Gm7694 (Predicted gene 7694), Mus musculus [J3QNH8]

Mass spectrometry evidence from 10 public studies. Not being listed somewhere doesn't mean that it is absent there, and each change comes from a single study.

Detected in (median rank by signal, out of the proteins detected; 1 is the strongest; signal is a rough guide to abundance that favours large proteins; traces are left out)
glomerulus: no. 3100 of 7400 (2 studies, 2600 to 3600)
liver: no. 4400 of 6500 (2 studies, 4200 to 4500)
glomeruli: no. 5800 of 9700 (1 study)

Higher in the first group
livers of adult female mice after 24 h fasting; hepatocyte Tsc1 knockout with RagA GTP vs wild type: 2× (n=4)

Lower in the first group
tibial bone marrow of adult male C57BL/6JCrl mice; adenine-induced chronic kidney disease vs control diet, both vehicle-treated: 1.9× (n=5)

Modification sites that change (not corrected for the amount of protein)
S221 phosphorylation (J3QNH8): ULK1/ULK2 double knockout mouse embryonic fibroblasts; HBSS starvation (1 h) vs fed DMEM, in ULK1-re-expressing cells: 1.7× lower (n=5)
S221 phosphorylation (J3QNH8): liver of mice; CIDD-0150612 vs vehicle, both on a high-fat diet with insulin challenge: 2.2× higher (n=9)
S247 phosphorylation (J3QNH8): ULK1/ULK2 double knockout mouse embryonic fibroblasts; HBSS starvation (1 h) vs fed DMEM, in ULK1-re-expressing cells: 1.9× lower (n=5)
S247 phosphorylation (J3QNH8): quiescent primary lung fibroblasts from mice, grown to confluence in culture; 32 °C vs 37 °C, both in 350 mOsm/l medium: 1.6× higher (n=2)
S47 phosphorylation (J3QNH8): ULK1/ULK2 double knockout mouse embryonic fibroblasts; HBSS starvation (1 h) vs fed DMEM, in ULK1-re-expressing cells: 1.5× lower (n=5)
S47 phosphorylation (J3QNH8): ULK1/ULK2 double knockout mouse embryonic fibroblasts; human ULK1 re-expression vs vector control, both starved in HBSS: 2.7× lower (n=5)